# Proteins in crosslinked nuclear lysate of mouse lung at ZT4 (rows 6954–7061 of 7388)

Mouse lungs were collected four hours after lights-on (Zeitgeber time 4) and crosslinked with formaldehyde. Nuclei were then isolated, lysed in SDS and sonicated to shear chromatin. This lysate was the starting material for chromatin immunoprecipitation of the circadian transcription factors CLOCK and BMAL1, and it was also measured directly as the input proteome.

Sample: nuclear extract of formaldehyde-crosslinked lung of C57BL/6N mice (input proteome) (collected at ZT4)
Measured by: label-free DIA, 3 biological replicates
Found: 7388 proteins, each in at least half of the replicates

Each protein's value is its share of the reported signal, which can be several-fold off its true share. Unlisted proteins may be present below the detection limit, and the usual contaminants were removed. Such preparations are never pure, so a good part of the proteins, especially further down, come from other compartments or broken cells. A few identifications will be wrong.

{"rank": 6954, "gene": "St6galnac2", "protein_name": "Alpha-N-acetylgalactosaminide alpha-2,6-sialyltransferase 2", "amount (ppm)": 2.5, "annotated_in": "Golgi"}
{"rank": 6955, "gene": "Cntln", "protein_name": "Centlein", "amount (ppm)": 2.5, "annotated_in": "cytoplasm and cytoskeleton"}
{"rank": 6956, "gene": "Usp48", "protein_name": "Ubiquitin carboxyl-terminal hydrolase 48", "amount (ppm)": 2.5, "annotated_in": "cytoplasm and nucleus"}
{"rank": 6957, "gene": "Zc3hav1", "protein_name": "Isoform of Q3UPF5, Zinc finger CCCH type, antiviral 1", "amount (ppm)": 2.5, "annotated_in": ""}
{"rank": 6958, "gene": "Pxmp4", "protein_name": "Peroxisomal membrane protein 4", "amount (ppm)": 2.5, "annotated_in": "peroxisome"}
{"rank": 6959, "gene": "Ak5", "protein_name": "Adenylate kinase isoenzyme 5", "amount (ppm)": 2.5, "annotated_in": "cytoplasm"}
{"rank": 6960, "gene": "Traf3", "protein_name": "TNF receptor-associated factor 3", "amount (ppm)": 2.5, "annotated_in": "cytoplasm and endosome"}
{"rank": 6961, "gene": "Trim14", "protein_name": "Tripartite motif-containing protein 14", "amount (ppm)": 2.5, "annotated_in": "mitochondrion and cytoplasmic vesicle"}
{"rank": 6962, "gene": "Nudt8", "protein_name": "Mitochondrial coenzyme A diphosphatase NUDT8", "amount (ppm)": 2.5, "annotated_in": "mitochondrion"}
{"rank": 6963, "gene": "Galnt3", "protein_name": "Polypeptide N-acetylgalactosaminyltransferase 3", "amount (ppm)": 2.5, "annotated_in": "Golgi"}
{"rank": 6964, "gene": "Ganc", "protein_name": "Neutral alpha-glucosidase C", "amount (ppm)": 2.5, "annotated_in": ""}
{"rank": 6965, "gene": "Dnajc17", "protein_name": "DnaJ homolog subfamily C member 17", "amount (ppm)": 2.5, "annotated_in": "cytoplasm and nucleus"}
{"rank": 6966, "gene": "Gan", "protein_name": "Gigaxonin", "amount (ppm)": 2.5, "annotated_in": "cytoplasm and cytoskeleton"}
{"rank": 6967, "gene": "Tfb2m", "protein_name": "Dimethyladenosine transferase 2, mitochondrial", "amount (ppm)": 2.5, "annotated_in": "mitochondrion"}
{"rank": 6968, "gene": "Dda1", "protein_name": "DET1- and DDB1-associated protein 1", "amount (ppm)": 2.5, "annotated_in": ""}
{"rank": 6969, "gene": "Tmem259", "protein_name": "Membralin", "amount (ppm)": 2.5, "annotated_in": "endoplasmic reticulum"}
{"rank": 6970, "gene": "Grb10", "protein_name": "Growth factor receptor-bound protein 10", "amount (ppm)": 2.4, "annotated_in": "cytoplasm"}
{"rank": 6971, "gene": "Rnf39", "protein_name": "Ring finger protein 39", "amount (ppm)": 2.4, "annotated_in": ""}
{"rank": 6972, "gene": "Dstyk", "protein_name": "Dual serine/threonine and tyrosine protein kinase", "amount (ppm)": 2.4, "annotated_in": "cytoplasm and cell membrane"}
{"rank": 6973, "gene": "Parp2", "protein_name": "Poly [ADP-ribose] polymerase 2", "amount (ppm)": 2.4, "annotated_in": "nucleus and chromosome"}
{"rank": 6974, "gene": "Cyp2j9", "protein_name": "Cytochrome P450 CYP2J9", "amount (ppm)": 2.4, "annotated_in": ""}
{"rank": 6975, "gene": "Slfn14", "protein_name": "Protein SLFN14", "amount (ppm)": 2.4, "annotated_in": "nucleus"}
{"rank": 6976, "gene": "Lpcat3", "protein_name": "Lysophospholipid acyltransferase 5", "amount (ppm)": 2.4, "annotated_in": "endoplasmic reticulum"}
{"rank": 6977, "gene": "Cibar1", "protein_name": "CBY1-interacting BAR domain-containing protein 1", "amount (ppm)": 2.4, "annotated_in": "cytoplasm and cytoskeleton"}
{"rank": 6978, "gene": "Dtd1", "protein_name": "D-aminoacyl-tRNA deacylase 1", "amount (ppm)": 2.4, "annotated_in": "nucleus and cytoplasm"}
{"rank": 6979, "gene": "Ttc28", "protein_name": "Tetratricopeptide repeat protein 28", "amount (ppm)": 2.4, "annotated_in": "cytoplasm and cytoskeleton"}
{"rank": 6980, "gene": "Cdh3", "protein_name": "Cadherin-3", "amount (ppm)": 2.4, "annotated_in": "cell membrane"}
{"rank": 6981, "gene": "Ttc8", "protein_name": "Tetratricopeptide repeat protein 8", "amount (ppm)": 2.4, "annotated_in": "cytoplasm and cytoskeleton"}
{"rank": 6982, "gene": "Med24", "protein_name": "Mediator of RNA polymerase II transcription subunit 24", "amount (ppm)": 2.4, "annotated_in": "nucleus"}
{"rank": 6983, "gene": "Amot", "protein_name": "Angiomotin", "amount (ppm)": 2.4, "annotated_in": "cell junction and tight junction"}
{"rank": 6984, "gene": "Timmdc1", "protein_name": "Complex I assembly factor TIMMDC1, mitochondrial", "amount (ppm)": 2.4, "annotated_in": "mitochondrion"}
{"rank": 6985, "gene": "Serpina3m", "protein_name": "Serine protease inhibitor A3M", "amount (ppm)": 2.4, "annotated_in": "secreted"}
{"rank": 6986, "gene": "Cimip2b", "protein_name": "Ciliary microtubule inner protein 2B", "amount (ppm)": 2.4, "annotated_in": "cytoplasm and cytoskeleton"}
{"rank": 6987, "gene": "Ccnt2", "protein_name": "Cyclin-T2", "amount (ppm)": 2.4, "annotated_in": "cytoplasm and perinuclear region"}
{"rank": 6988, "gene": "Spats2", "protein_name": "Spermatogenesis-associated serine-rich protein 2", "amount (ppm)": 2.4, "annotated_in": "cytoplasm"}
{"rank": 6989, "gene": "Trim24", "protein_name": "Transcription intermediary factor 1-alpha", "amount (ppm)": 2.4, "annotated_in": "nucleus and cytoplasm"}
{"rank": 6990, "gene": "Wdr75", "protein_name": "WD repeat-containing protein 75", "amount (ppm)": 2.4, "annotated_in": "nucleus and nucleolus"}
{"rank": 6991, "gene": "Ubxn2a", "protein_name": "UBX domain-containing protein 2A", "amount (ppm)": 2.4, "annotated_in": "Golgi and endoplasmic reticulum"}
{"rank": 6992, "gene": "Hells", "protein_name": "Lymphocyte-specific helicase", "amount (ppm)": 2.4, "annotated_in": "nucleus"}
{"rank": 6993, "gene": "N4bp2l2", "protein_name": "NEDD4-binding protein 2-like 2", "amount (ppm)": 2.4, "annotated_in": ""}
{"rank": 6994, "gene": "Ltbr", "protein_name": "Tumor necrosis factor receptor superfamily member 3", "amount (ppm)": 2.4, "annotated_in": "membrane"}
{"rank": 6995, "gene": "Crebbp", "protein_name": "Histone lysine acetyltransferase CREBBP", "amount (ppm)": 2.4, "annotated_in": "cytoplasm and nucleus"}
{"rank": 6996, "gene": "Matn3", "protein_name": "Matrilin-3", "amount (ppm)": 2.3, "annotated_in": "secreted"}
{"rank": 6997, "gene": "Uqcc1", "protein_name": "Ubiquinol-cytochrome c reductase complex assembly factor 1", "amount (ppm)": 2.3, "annotated_in": "mitochondrion and cytoplasmic vesicle"}
{"rank": 6998, "gene": "Nat8f3", "protein_name": "N-acetyltransferase family 8 member 3", "amount (ppm)": 2.3, "annotated_in": "nucleus and cytoplasm"}
{"rank": 6999, "gene": "Rbl2", "protein_name": "Retinoblastoma-like protein 2", "amount (ppm)": 2.3, "annotated_in": "nucleus"}
{"rank": 7000, "gene": "Phc3", "protein_name": "Polyhomeotic-like protein 3", "amount (ppm)": 2.3, "annotated_in": "nucleus"}
{"rank": 7001, "gene": "Ddx24", "protein_name": "ATP-dependent RNA helicase DDX24", "amount (ppm)": 2.3, "annotated_in": "cytoplasm and nucleus"}
{"rank": 7002, "gene": "Uxt", "protein_name": "Protein UXT", "amount (ppm)": 2.3, "annotated_in": "cytoplasm and nucleus"}
{"rank": 7003, "gene": "Gpm6b", "protein_name": "Neuronal membrane glycoprotein M6-b", "amount (ppm)": 2.3, "annotated_in": "membrane and cell membrane"}
{"rank": 7004, "gene": "Dop1a", "protein_name": "Protein DOP1A", "amount (ppm)": 2.3, "annotated_in": "Golgi"}
{"rank": 7005, "gene": "Ncapd2", "protein_name": "Condensin complex subunit 1", "amount (ppm)": 2.3, "annotated_in": "nucleus and cytoplasm"}
{"rank": 7006, "gene": "Mapk8ip3", "protein_name": "C-Jun-amino-terminal kinase-interacting protein 3", "amount (ppm)": 2.3, "annotated_in": "cytoplasm and Golgi"}
{"rank": 7007, "gene": "Tasp1", "protein_name": "Threonine aspartase 1", "amount (ppm)": 2.3, "annotated_in": ""}
{"rank": 7008, "gene": "Wdr59", "protein_name": "GATOR2 complex protein WDR59", "amount (ppm)": 2.3, "annotated_in": "lysosome"}
{"rank": 7009, "gene": "Mettl16", "protein_name": "RNA N(6)-adenosine-methyltransferase METTL16", "amount (ppm)": 2.3, "annotated_in": "nucleus and cytoplasm"}
{"rank": 7010, "gene": "Eurl", "protein_name": "Protein EURL homolog", "amount (ppm)": 2.3, "annotated_in": ""}
{"rank": 7011, "gene": "Foxf1", "protein_name": "Forkhead box protein F1", "amount (ppm)": 2.3, "annotated_in": "nucleus"}
{"rank": 7012, "gene": "Ilrun", "protein_name": "Protein ILRUN", "amount (ppm)": 2.3, "annotated_in": "cytoplasm and nucleus"}
{"rank": 7013, "gene": "Nip7", "protein_name": "60S ribosome subunit biogenesis protein NIP7 homolog", "amount (ppm)": 2.3, "annotated_in": "nucleus and nucleolus"}
{"rank": 7014, "gene": "Crebrf", "protein_name": "CREB3 regulatory factor", "amount (ppm)": 2.3, "annotated_in": "nucleus"}
{"rank": 7015, "gene": "Wwp2", "protein_name": "NEDD4-like E3 ubiquitin-protein ligase WWP2", "amount (ppm)": 2.3, "annotated_in": "nucleus"}
{"rank": 7016, "gene": "Slc16a1", "protein_name": "Monocarboxylate transporter 1", "amount (ppm)": 2.3, "annotated_in": "cell membrane and basolateral cell membrane"}
{"rank": 7017, "gene": "Scnn1a", "protein_name": "Epithelial sodium channel subunit alpha", "amount (ppm)": 2.3, "annotated_in": "apical cell membrane and cell projection"}
{"rank": 7018, "gene": "Apobec3", "protein_name": "DNA dC->dU-editing enzyme APOBEC-3", "amount (ppm)": 2.3, "annotated_in": "cytoplasm"}
{"rank": 7019, "gene": "2410002F23Rik", "protein_name": "Isoform of Q3TE80, RIKEN cDNA 2410002F23 gene", "amount (ppm)": 2.3, "annotated_in": ""}
{"rank": 7020, "gene": "Ncoa7", "protein_name": "Nuclear receptor coactivator 7", "amount (ppm)": 2.3, "annotated_in": "nucleus"}
{"rank": 7021, "gene": "Sema4b", "protein_name": "Semaphorin-4B", "amount (ppm)": 2.3, "annotated_in": "membrane"}
{"rank": 7022, "gene": "8030462N17Rik", "protein_name": "Isoform of Q8BH50, RIKEN cDNA 8030462N17 gene", "amount (ppm)": 2.3, "annotated_in": ""}
{"rank": 7023, "gene": "Mkln1", "protein_name": "Muskelin", "amount (ppm)": 2.3, "annotated_in": "cytoplasm and cytosol"}
{"rank": 7024, "gene": "Nop14", "protein_name": "Nucleolar protein 14", "amount (ppm)": 2.3, "annotated_in": "nucleus and nucleolus"}
{"rank": 7025, "gene": "Ints2", "protein_name": "Integrator complex subunit 2", "amount (ppm)": 2.3, "annotated_in": "nucleus and cytoplasm"}
{"rank": 7026, "gene": "Uqcc4", "protein_name": "Ubiquinol-cytochrome c reductase complex assembly factor 4", "amount (ppm)": 2.3, "annotated_in": "mitochondrion"}
{"rank": 7027, "gene": "Lats2", "protein_name": "Serine/threonine-protein kinase LATS2", "amount (ppm)": 2.2, "annotated_in": "cytoplasm and cytoskeleton"}
{"rank": 7028, "gene": "Ints8", "protein_name": "Integrator complex subunit 8", "amount (ppm)": 2.2, "annotated_in": "nucleus and chromosome"}
{"rank": 7029, "gene": "Cbfa2t3", "protein_name": "Protein CBFA2T3", "amount (ppm)": 2.2, "annotated_in": "nucleus and nucleolus"}
{"rank": 7030, "gene": "Traf5", "protein_name": "TNF receptor-associated factor 5", "amount (ppm)": 2.2, "annotated_in": "cytoplasm and cytosol"}
{"rank": 7031, "gene": "Emsy", "protein_name": "BRCA2-interacting transcriptional repressor EMSY", "amount (ppm)": 2.2, "annotated_in": "nucleus"}
{"rank": 7032, "gene": "Pick1", "protein_name": "PRKCA-binding protein", "amount (ppm)": 2.2, "annotated_in": "cytoplasm and perinuclear region"}
{"rank": 7033, "gene": "Ppp2r3c", "protein_name": "Serine/threonine-protein phosphatase 2A regulatory subunit B'' subunit gamma", "amount (ppm)": 2.2, "annotated_in": "nucleus and cytoplasm"}
{"rank": 7034, "gene": "Bbs2", "protein_name": "BBSome complex member BBS2", "amount (ppm)": 2.2, "annotated_in": "cell projection and cilium membrane"}
{"rank": 7035, "gene": "Wipi1", "protein_name": "WD repeat domain phosphoinositide-interacting protein 1", "amount (ppm)": 2.2, "annotated_in": "Golgi and endosome"}
{"rank": 7036, "gene": "Nedd1", "protein_name": "Protein NEDD1", "amount (ppm)": 2.2, "annotated_in": "cytoplasm and cytoskeleton"}
{"rank": 7037, "gene": "Abca2", "protein_name": "ATP-binding cassette sub-family A member 2", "amount (ppm)": 2.2, "annotated_in": "endosome membrane and lysosome"}
{"rank": 7038, "gene": "Pknox2", "protein_name": "Homeobox protein PKNOX2", "amount (ppm)": 2.2, "annotated_in": "nucleus"}
{"rank": 7039, "gene": "Rrp1b", "protein_name": "Ribosomal RNA processing protein 1 homolog B", "amount (ppm)": 2.2, "annotated_in": "nucleus and nucleolus"}
{"rank": 7040, "gene": "Tada1", "protein_name": "Transcriptional adapter 1", "amount (ppm)": 2.2, "annotated_in": "nucleus"}
{"rank": 7041, "gene": "Idua", "protein_name": "Alpha-L-iduronidase", "amount (ppm)": 2.2, "annotated_in": "lysosome"}
{"rank": 7042, "gene": "Tnfsf10", "protein_name": "Tumor necrosis factor ligand superfamily member 10", "amount (ppm)": 2.2, "annotated_in": "cell membrane and secreted"}
{"rank": 7043, "gene": "Mplkip", "protein_name": "M-phase-specific PLK1-interacting protein", "amount (ppm)": 2.2, "annotated_in": "nucleus and cytoplasm"}
{"rank": 7044, "gene": "Tnks", "protein_name": "Poly [ADP-ribose] polymerase tankyrase-1", "amount (ppm)": 2.2, "annotated_in": "cytoplasm and Golgi"}
{"rank": 7045, "gene": "Mindy3", "protein_name": "Ubiquitin carboxyl-terminal hydrolase MINDY-3", "amount (ppm)": 2.2, "annotated_in": "nucleus"}
{"rank": 7046, "gene": "Fem1b", "protein_name": "Protein fem-1 homolog B", "amount (ppm)": 2.2, "annotated_in": "cytoplasm and nucleus"}
{"rank": 7047, "gene": "Gstm3", "protein_name": "Glutathione S-transferase Mu 3", "amount (ppm)": 2.2, "annotated_in": "cytoplasm"}
{"rank": 7048, "gene": "Kmt2b", "protein_name": "Histone-lysine N-methyltransferase 2B", "amount (ppm)": 2.2, "annotated_in": "nucleus"}
{"rank": 7049, "gene": "Zcchc24", "protein_name": "Zinc finger CCHC domain-containing protein 24", "amount (ppm)": 2.2, "annotated_in": ""}
{"rank": 7050, "gene": "Gas6", "protein_name": "Growth arrest-specific protein 6", "amount (ppm)": 2.2, "annotated_in": "secreted"}
{"rank": 7051, "gene": "Znf24", "protein_name": "Zinc finger protein 24", "amount (ppm)": 2.2, "annotated_in": "nucleus"}
{"rank": 7052, "gene": "Znf281", "protein_name": "Zinc finger protein 281", "amount (ppm)": 2.2, "annotated_in": "nucleus"}
{"rank": 7053, "gene": "Brd1", "protein_name": "Bromodomain-containing protein 1", "amount (ppm)": 2.2, "annotated_in": "nucleus and chromosome"}
{"rank": 7054, "gene": "Ubash3a", "protein_name": "Ubiquitin-associated and SH3 domain-containing protein A", "amount (ppm)": 2.2, "annotated_in": "cytoplasm and nucleus"}
{"rank": 7055, "gene": "Dcp2", "protein_name": "m7GpppN-mRNA hydrolase", "amount (ppm)": 2.2, "annotated_in": "cytoplasm and p-body"}
{"rank": 7056, "gene": "Atg13", "protein_name": "Autophagy-related protein 13", "amount (ppm)": 2.2, "annotated_in": "cytoplasm and cytosol"}
{"rank": 7057, "gene": "Rnaseh1", "protein_name": "Ribonuclease H1", "amount (ppm)": 2.2, "annotated_in": "cytoplasm"}
{"rank": 7058, "gene": "Rpusd3", "protein_name": "Mitochondrial mRNA pseudouridine synthase Rpusd3", "amount (ppm)": 2.2, "annotated_in": "mitochondrion"}
{"rank": 7059, "gene": "Ell", "protein_name": "RNA polymerase II elongation factor ELL", "amount (ppm)": 2.2, "annotated_in": "nucleus and cajal body"}
{"rank": 7060, "gene": "Prob1", "protein_name": "Proline rich basic protein 1", "amount (ppm)": 2.2, "annotated_in": ""}
{"rank": 7061, "gene": "Dnttip1", "protein_name": "Deoxynucleotidyltransferase terminal-interacting protein 1", "amount (ppm)": 2.2, "annotated_in": "nucleus"}